Title: RND efflux system, outer membrane lipoprotein, NodT family (ZMO1525), Zymomonas mobilis

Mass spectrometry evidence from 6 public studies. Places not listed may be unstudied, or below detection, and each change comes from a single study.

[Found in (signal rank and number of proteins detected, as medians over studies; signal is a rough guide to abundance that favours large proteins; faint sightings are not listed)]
- cultured cells | #590 of 1500 (6 studies, 520 to 1000)

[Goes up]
- cellobiose-adapted growth vs glucose growth, in cell pellets of Zymomonas mobilis ZM4 expressing Caulobacter crescentus glycosyl hydrolase GH3: 2.5x (n=3)
- cellobiose-adapted growth vs glucose growth, in extracellular fraction (culture supernatant) of Zymomonas mobilis ZM4 expressing Caulobacter crescentus glycosyl hydrolase GH3: 2.9x (n=3)
- sucrose-adapted growth vs glucose growth, in extracellular fraction (culture supernatant) of Zymomonas mobilis ZM4 expressing Caulobacter crescentus glycosyl hydrolase GH3: 1.6x (n=3)
- minimal vs rich medium, anaerobic, growth phase, in Zymomonas mobilis ZM4 cells grown in minimal medium with glucose vs Zymomonas mobilis ZM4 cells grown in rich medium with glucose: 1.6x (n=3)
- minimal vs rich medium, anaerobic, stationary phase, in Zymomonas mobilis ZM4 cells grown in minimal medium with glucose vs Zymomonas mobilis ZM4 cells grown in rich medium with glucose: 2.4x (n=3)

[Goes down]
- lignocellulose-derived inhibitors vs none, late-glucose phase, in xylose-utilizing Zymomonas mobilis 2032 cells fermenting synthetic hydrolysate: 1.6x (n=3)
- lignocellulose-derived inhibitors vs none, early-xylose phase, in xylose-utilizing Zymomonas mobilis 2032 cells fermenting synthetic hydrolysate: 1.6x (n=3)
- lignocellulose-derived inhibitors vs none, late-xylose phase, in xylose-utilizing Zymomonas mobilis 2032 cells fermenting synthetic hydrolysate: 1.6x (n=3)
- 25% hydrolysate vs minimal medium, in Zymomonas mobilis ZM4 cultures grown anaerobically: 1.9x (n=3)
- 50% hydrolysate vs minimal medium, in Zymomonas mobilis ZM4 cultures grown anaerobically: 3.9x (n=3)
- 100% hydrolysate vs minimal medium, in Zymomonas mobilis ZM4 cultures grown anaerobically: 4.9x (n=3)